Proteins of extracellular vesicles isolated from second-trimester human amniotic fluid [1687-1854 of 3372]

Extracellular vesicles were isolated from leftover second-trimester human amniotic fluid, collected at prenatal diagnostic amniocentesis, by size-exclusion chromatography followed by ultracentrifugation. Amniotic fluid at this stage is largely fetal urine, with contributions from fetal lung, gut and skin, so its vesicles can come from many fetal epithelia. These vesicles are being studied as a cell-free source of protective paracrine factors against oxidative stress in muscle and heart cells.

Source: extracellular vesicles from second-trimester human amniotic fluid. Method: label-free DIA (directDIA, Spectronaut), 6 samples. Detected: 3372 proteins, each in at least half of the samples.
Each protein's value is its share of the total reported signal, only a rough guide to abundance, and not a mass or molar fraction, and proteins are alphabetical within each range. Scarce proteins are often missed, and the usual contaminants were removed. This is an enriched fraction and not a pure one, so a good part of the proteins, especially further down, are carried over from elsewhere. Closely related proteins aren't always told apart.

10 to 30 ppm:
AARS1 (Alanine--tRNA ligase, cytoplasmic) [P49588]: usual location: cytoplasm and nucleus; ACHE (Acetylcholinesterase) [P22303]: usual location: synapse and secreted; ADA (Adenosine deaminase) [A0A8Q3SIA9]; ADAMDEC1 (ADAM DEC1) [O15204]: usual location: secreted; ADGRD1 (Adhesion G-protein coupled receptor D1) [Q6QNK2]: usual location: cell membrane; ANGPTL2 (Angiopoietin-related protein 2) [Q9UKU9]: usual location: secreted; AOC3 (Amine oxidase [copper-containing] 3) [Q16853]: usual location: cell membrane; ARHGAP35 (Rho GTPase-activating protein 35) [Q9NRY4]: usual location: cytoplasm and cytoskeleton; ARHGEF1 (Rho guanine nucleotide exchange factor 1) [Q92888]: usual location: cytoplasm and membrane; ARHGEF10L (Rho guanine nucleotide exchange factor 10-like protein) [Q9HCE6]: usual location: cytoplasm; ARL2 (ADP-ribosylation factor-like protein 2) [P36404]: usual location: mitochondrion and cytoplasm; ATP6V1H (V-type proton ATPase subunit H) [Q9UI12]: usual location: cytoplasmic vesicle and clathrin-coated vesicle membrane; BBS1 (BBSome complex member BBS1) [Q8NFJ9]: usual location: cell projection and cilium membrane; BCAM (Basal cell adhesion molecule) [P50895]: usual location: cell membrane; BCAT1 (Branched-chain-amino-acid aminotransferase, cytosolic) [P54687]: usual location: cytoplasm; BLMH (Bleomycin hydrolase) [Q13867]: usual location: cytoplasm and cytoplasmic granule; BZW2 (eIF5-mimic protein 1) [Q9Y6E2]: usual location: cytoplasm; C1orf198 (Uncharacterized protein C1orf198) [Q9H425]: usual location: cytoplasm; C2 (Complement C2) [P06681]: usual location: secreted and cell surface.
CARM1 (Histone-arginine methyltransferase CARM1) [Q86X55]: usual location: nucleus and cytoplasm; CASK (Peripheral plasma membrane protein CASK) [O14936]: usual location: nucleus and cytoplasm; CAT (Catalase) [P04040]: usual location: peroxisome; CAV1 (Caveolin-1) [Q03135]: usual location: Golgi and cell membrane; CDC37 (Hsp90 co-chaperone Cdc37) [Q16543]: usual location: cytoplasm; CDK16 (Cyclin-dependent kinase 16) [Q00536]: usual location: cytoplasm and cytoplasmic vesicle; CHPF (Chondroitin sulfate synthase 2) [Q8IZ52]: usual location: Golgi and cytoplasm; CMIP (C-Maf-inducing protein) [Q8IY22]: usual location: nucleus and cytoplasm; COL7A1 (Collagen alpha-1(VII) chain) [Q02388]: usual location: secreted and extracellular space; COPB1 (Coatomer subunit beta) [P53618]: usual location: cytoplasm and Golgi; CORO1C (Coronin-1C) [Q9ULV4]: usual location: cell membrane and cell projection; CRP (C-reactive protein) [P02741]: usual location: secreted; CS (Citrate synthase, mitochondrial) [O75390]: usual location: mitochondrion; CTSC (Dipeptidyl peptidase 1) [P53634]: usual location: lysosome; CTSZ (Cathepsin Z) [Q9UBR2]: usual location: lysosome; CUL3 (Cullin-3) [Q13618]: usual location: nucleus and Golgi; CYB561 (Transmembrane ascorbate-dependent reductase CYB561) [P49447]: usual location: cytoplasmic vesicle and secretory vesicle; DBNL (Drebrin-like protein) [Q9UJU6]: usual location: cytoplasm and cytoskeleton; DCUN1D1 (DCN1-like protein 1) [Q96GG9]: usual location: nucleus and cytoplasm.
DDX39B (Spliceosome RNA helicase DDX39B) [Q13838]: usual location: nucleus and cytoplasm; DENND5A (DENN domain-containing protein 5A) [Q6IQ26]: usual location: Golgi; DPP6 (A-type potassium channel modulatory protein DPP6) [P42658]: usual location: cell membrane; EFNB2 (Ephrin-B2) [P52799]: usual location: cell membrane and cell junction; EIF4G2 (Eukaryotic translation initiation factor 4 gamma 2) [P78344]; EML2 (Echinoderm microtubule-associated protein-like 2) [O95834]: usual location: cytoplasm and cytoskeleton; ENOPH1 (Enolase-phosphatase E1) [Q9UHY7]: usual location: cytoplasm and nucleus; ENTPD3 (Ectonucleoside triphosphate diphosphohydrolase 3) [O75355]: usual location: cell membrane; EPPK1 (Epiplakin) [P58107]: usual location: cytoplasm and cytoskeleton; EPS15 (Epidermal growth factor receptor substrate 15) [P42566]: usual location: cytoplasm and cell membrane; EXOC1 (Exocyst complex component 1) [Q9NV70]: usual location: midbody and midbody ring; EXOC8 (Exocyst complex component 8) [Q8IYI6]: usual location: cytoplasm and perinuclear region; FREM1 (FRAS1-related extracellular matrix protein 1) [Q5H8C1]: usual location: secreted and extracellular space; G6PD (Glucose-6-phosphate 1-dehydrogenase) [P11413]: usual location: cytoplasm and cytosol; GALC (Galactocerebrosidase) [P54803]: usual location: lysosome; GGT5 (Glutathione hydrolase 5 proenzyme) [P36269]: usual location: membrane; GRB7 (Growth factor receptor-bound protein 7) [Q14451]: usual location: cytoplasm and cell junction; GSDMD (Gasdermin-D) [P57764]: usual location: cytoplasm and cytosol; HEG1 (Protein HEG homolog 1) [Q9ULI3]: usual location: cell membrane and cell junction.
HNRNPU (Heterogeneous nuclear ribonucleoprotein U) [Q00839]: usual location: nucleus and chromosome; HPRT1 (Hypoxanthine-guanine phosphoribosyltransferase) [P00492]: usual location: cytoplasm; HS6ST1 (Heparan-sulfate 6-O-sulfotransferase 1) [O60243]: usual location: membrane; IARS1 (Isoleucine--tRNA ligase, cytoplasmic) [P41252]: usual location: cytoplasm and cytosol; IDI1 (Isopentenyl-diphosphate Delta-isomerase 1) [Q13907]: usual location: peroxisome; IFT27 (Intraflagellar transport protein 27 homolog) [Q9BW83]: usual location: cell projection and cilium; IFT74 (Intraflagellar transport protein 74 homolog) [Q96LB3]: usual location: cell projection and cilium; INSR (Insulin receptor) [P06213]: usual location: cell membrane and late endosome; ISYNA1 (Inositol-3-phosphate synthase 1) [Q9NPH2]: usual location: cytoplasm; ITGB2 (Integrin beta) [A0A494C0X7]; ITLN1 (Intelectin-1) [Q8WWA0]: usual location: cell membrane and secreted; KIF23 (Kinesin-like protein KIF23) [Q02241]: usual location: nucleus and cytoplasm; KLKB1 (Plasma kallikrein) [P03952]: usual location: secreted; LMAN1 (Protein ERGIC-53) [P49257]: usual location: endoplasmic reticulum and Golgi; LOXL3 (Lysyl oxidase homolog 3) [P58215]: usual location: secreted and extracellular space; LRP2 (Low-density lipoprotein receptor-related protein 2) [P98164]: usual location: apical cell membrane and endosome lumen; LYPLAL1 (Lysophospholipase-like protein 1) [Q5VWZ2]: usual location: cytoplasm and cytosol; LZTFL1 (Leucine zipper transcription factor-like protein 1) [Q9NQ48]: usual location: cytoplasm; MAPKBP1 (Mitogen-activated protein kinase-binding protein 1) [O60336]: usual location: cytoplasm and nucleus.
MAPRE1 (Microtubule-associated protein RP/EB family member 1) [Q15691]: usual location: cytoplasm and cytoskeleton; MBLAC2 (Acyl-coenzyme A thioesterase MBLAC2) [Q68D91]: usual location: endoplasmic reticulum and cell membrane; METRNL (Meteorin-like protein) [Q641Q3]: usual location: secreted; MGLL (Monoglyceride lipase) [Q99685]: usual location: cytoplasm and cytosol; MICALL1 (MICAL-like protein 1) [Q8N3F8]: usual location: recycling endosome membrane and late endosome membrane; MINDY1 (Ubiquitin carboxyl-terminal hydrolase MINDY-1) [Q8N5J2]; MMP12 (Macrophage metalloelastase) [P39900]: usual location: secreted and extracellular space; MOGS (Mannosyl-oligosaccharide glucosidase) [Q13724]: usual location: endoplasmic reticulum; MPDZ (Multiple PDZ domain protein) [O75970]: usual location: cell membrane and apical cell membrane; MXRA8 (Matrix remodeling-associated protein 8) [Q9BRK3]: usual location: cell membrane and cell junction; NID2 (Nidogen-2) [Q14112]: usual location: secreted and extracellular space; NOSTRIN (Nostrin) [Q8IVI9]: usual location: cell membrane and cytoplasmic vesicle; NPHS2 (Podocin) [Q9NP85]: usual location: cell membrane and endoplasmic reticulum; NQO1 (NAD(P)H dehydrogenase [quinone] 1) [P15559]: usual location: cytoplasm and cytosol; NUDC (Nuclear migration protein nudC) [Q9Y266]: usual location: cytoplasm and cytoskeleton; NUDT5 (ADP-sugar pyrophosphatase) [Q9UKK9]: usual location: nucleus; P4HA1 (Prolyl 4-hydroxylase subunit alpha-1) [P13674]: usual location: endoplasmic reticulum; P4HA2 (Prolyl 4-hydroxylase subunit alpha-2) [O15460]: usual location: endoplasmic reticulum; PA2G4 (Proliferation-associated protein 2G4) [Q9UQ80]: usual location: cytoplasm and nucleus.
PARVA (Alpha-parvin) [Q9NVD7]: usual location: cell junction and focal adhesion; PBDC1 (Protein PBDC1) [Q9BVG4]; PFAS (Phosphoribosylformylglycinamidine synthase) [O15067]: usual location: cytoplasm; PFKFB2 (6-phosphofructo-2-kinase/fructose-2,6-bisphosphatase 2) [O60825]; PGM2 (Phosphopentomutase) [Q96G03]: usual location: cytoplasm and cytosol; PIP4K2A (Phosphatidylinositol 5-phosphate 4-kinase type-2 alpha) [P48426]: usual location: cell membrane and nucleus; PIP5K1A (Phosphatidylinositol 4-phosphate 5-kinase type-1 alpha) [Q99755]: usual location: cell membrane and cytoplasm; PLCB4 (1-phosphatidylinositol 4,5-bisphosphate phosphodiesterase) [A0A7P0MRI8]; PMVK (Phosphomevalonate kinase) [Q15126]: usual location: cytoplasm and cytosol; PON2 (Serum paraoxonase/arylesterase 2) [Q15165]: usual location: membrane; PRKACA (cAMP-dependent protein kinase catalytic subunit alpha) [P17612]: usual location: cytoplasm and cell membrane; PRKCA (Protein kinase C alpha type) [P17252]: usual location: cytoplasm and cell membrane; PRPSAP2 (Phosphoribosyl pyrophosphate synthase-associated protein 2) [O60256]; PSMA1 (Proteasome subunit alpha type-1) [P25786]: usual location: cytoplasm and nucleus; PSMB1 (Proteasome subunit beta type-1) [P20618]: usual location: cytoplasm and nucleus; PSMB4 (Proteasome subunit beta type-4) [P28070]: usual location: cytoplasm and nucleus; PSMC2 (26S proteasome regulatory subunit 7) [P35998]: usual location: cytoplasm; PSMC3 (26S proteasome regulatory subunit 6A) [P17980]: usual location: cytoplasm and nucleus; RAB4A (Ras-related protein Rab-4A) [P20338]: usual location: membrane and cytoplasm.
RPL10 (Large ribosomal subunit protein uL16) [P27635]: usual location: cytoplasm; RPL11 (Large ribosomal subunit protein uL5) [P62913]: usual location: nucleus and nucleolus; RPL13A (Large ribosomal subunit protein uL13) [P40429]: usual location: cytoplasm; RPL23 (Large ribosomal subunit protein uL14) [P62829]: usual location: cytoplasm; RPL32 (Large ribosomal subunit protein eL32) [P62910]: usual location: cytoplasm; RPL5 (Large ribosomal subunit protein uL18) [P46777]: usual location: cytoplasm and nucleus; RPS10 (Small ribosomal subunit protein eS10) [P46783]: usual location: cytoplasm and nucleus; RPS14 (Small ribosomal subunit protein uS11) [P62263]: usual location: cytoplasm and nucleus; SEPTIN10 (Septin-10) [Q9P0V9]: usual location: cytoplasm and cytoskeleton; SEPTIN11 (Septin-11) [Q9NVA2]: usual location: cytoplasm and cytoskeleton; SHPK (Sedoheptulokinase) [Q9UHJ6]: usual location: cytoplasm; SLC12A6 (Solute carrier family 12 member 6) [Q9UHW9]: usual location: cell membrane and basolateral cell membrane; SLC16A3 (Monocarboxylate transporter 4) [O15427]: usual location: cell membrane and basolateral cell membrane; SLC17A3 (Sodium-dependent phosphate transport protein 4) [O00476]: usual location: endoplasmic reticulum and cell membrane; SLC1A4 (Neutral amino acid transporter A) [P43007]: usual location: membrane and melanosome; SLC28A3 (Solute carrier family 28 member 3) [Q9HAS3]: usual location: cell membrane and endoplasmic reticulum; SLC5A8 (Sodium-coupled monocarboxylate transporter 1) [Q8N695]: usual location: apical cell membrane; SLC6A4 (Sodium-dependent serotonin transporter) [P31645]: usual location: cell membrane and endomembrane system; SNAP29 (Synaptosomal-associated protein 29) [O95721]: usual location: cytoplasm and Golgi.
SNX4 (Sorting nexin-4) [O95219]: usual location: early endosome membrane; SNX6 (Sorting nexin-6) [Q9UNH7]: usual location: early endosome and early endosome membrane; SORT1 (Sortilin) [Q99523]: usual location: Golgi and endosome membrane; SRGAP2 (SLIT-ROBO Rho GTPase-activating protein 2) [O75044]: usual location: cell membrane and cell projection; STAP2 (Signal-transducing adaptor protein 2) [Q9UGK3]: usual location: cytoplasm; STK38 (Serine/threonine-protein kinase 38) [Q15208]: usual location: nucleus and cytoplasm; SUCLG2 (Succinate--CoA ligase [GDP-forming] subunit beta, mitochondrial) [Q96I99]: usual location: mitochondrion; SYK (Tyrosine-protein kinase SYK) [P43405]: usual location: cell membrane and cytoplasm; SYNCRIP (Heterogeneous nuclear ribonucleoprotein Q) [O60506]: usual location: cytoplasm and microsome; TATDN1 (Deoxyribonuclease TATDN1) [Q6P1N9]: usual location: nucleus; TCAF1 (TRPM8 channel-associated factor 1) [Q9Y4C2]: usual location: cell membrane; THBD (Thrombomodulin) [P07204]: usual location: membrane; TINAGL1 (Tubulointerstitial nephritis antigen-like) [Q9GZM7]: usual location: secreted; TLR2 (Toll-like receptor 2) [O60603]: usual location: membrane and cytoplasmic vesicle; TM9SF3 (Transmembrane 9 superfamily member 3) [Q9HD45]: usual location: membrane; TMA7 (Translation machinery-associated protein 7) [Q9Y2S6]; TMED2 (Transmembrane emp24 domain-containing protein 2) [Q15363]: usual location: cytoplasmic vesicle membrane and cytoplasmic vesicle; TMEM9B (Transmembrane protein 9B) [Q9NQ34]: usual location: lysosome and early endosome membrane; TMPRSS11E (Transmembrane protease serine 11E) [Q9UL52]: usual location: cell membrane and secreted.
TPM1 (Tropomyosin 1) [B7Z596]; TPM3 (Tropomyosin alpha-3 chain) [P06753]: usual location: cytoplasm and cytoskeleton; TPMT (Thiopurine S-methyltransferase) [P51580]: usual location: cytoplasm; TRIM25 (E3 ubiquitin/ISG15 ligase TRIM25) [Q14258]: usual location: cytoplasm and stress granule; TSN (Translin) [Q15631]: usual location: cytoplasm and nucleus; TSPAN33 (Tetraspanin-33) [Q86UF1]: usual location: cell membrane and cell junction; TSPAN9 (Tetraspanin-9) [O75954]: usual location: membrane; TULP3 (Tubby-related protein 3) [O75386]: usual location: nucleus and cell membrane; UBE2I (SUMO-conjugating enzyme UBC9) [P63279]: usual location: nucleus and cytoplasm; UBE2K (Ubiquitin-conjugating enzyme E2 K) [P61086]: usual location: cytoplasm; UFC1 (Ubiquitin-fold modifier-conjugating enzyme 1) [Q9Y3C8]; VAV2 (Guanine nucleotide exchange factor VAV2) [P52735]; VPS52 (Vacuolar protein sorting-associated protein 52 homolog) [Q8N1B4]: usual location: Golgi and endosome membrane; WARS1 (Tryptophan--tRNA ligase, cytoplasmic) [P23381]: usual location: cytoplasm; WDR35 (WD repeat-containing protein 35) [Q9P2L0]: usual location: cytoplasm and cytoskeleton; WWP2 (NEDD4-like E3 ubiquitin-protein ligase WWP2) [O00308]: usual location: nucleus.